## Mouse stool metabolites after 9 Gy irradiation, negative-ion mode, saline-infused mice

Mice were given saline infusions as controls for an iron-loading protocol and then received 9 Gy of whole-body caesium-137 gamma irradiation in two fractions three hours apart. Their stool is compared with stool from saline-infused mice that were not irradiated. Radiation injures the intestinal epithelium and alters the microbiota, and both can change fecal metabolite levels.

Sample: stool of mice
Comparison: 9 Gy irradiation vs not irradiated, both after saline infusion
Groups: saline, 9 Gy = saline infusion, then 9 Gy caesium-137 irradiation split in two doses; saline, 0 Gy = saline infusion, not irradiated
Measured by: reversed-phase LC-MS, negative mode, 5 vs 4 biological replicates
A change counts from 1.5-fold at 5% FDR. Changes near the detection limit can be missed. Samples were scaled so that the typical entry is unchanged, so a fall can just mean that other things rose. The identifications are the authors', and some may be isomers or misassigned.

Of 96 compounds compared, 3 were higher and 2 lower in “saline, 9 Gy” than in “saline, 0 Gy”.

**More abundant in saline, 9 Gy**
Serotonin — 3.9x, q=0.03
Sphinganine 1-phosphate — 3.4x, q=0.03
S1P — 3.3x, q=0.03

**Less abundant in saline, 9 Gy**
Phosphate — 14x, q=0.03
GMP — 7.5x, q=0.03

Serotonin, which comes mostly from gut enterochromaffin cells, rises, as do the sphingoid-base phosphates sphingosine 1-phosphate and sphinganine 1-phosphate. Inorganic phosphate and GMP show the strongest decreases.